**VPS18 (Vacuolar protein sorting-associated protein 18 homolog) in Bos taurus**

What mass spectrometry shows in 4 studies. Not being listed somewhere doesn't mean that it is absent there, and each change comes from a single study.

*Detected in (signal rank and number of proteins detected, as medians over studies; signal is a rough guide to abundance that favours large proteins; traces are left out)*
* arcuate nucleus	rank 1500 of 4300 (1 study)
* kidney	rank 1700 of 5200 (1 study)
* anterior pituitary	rank 2500 of 3800 (1 study)
* granulosa cells	rank 2700 of 4100 (1 study)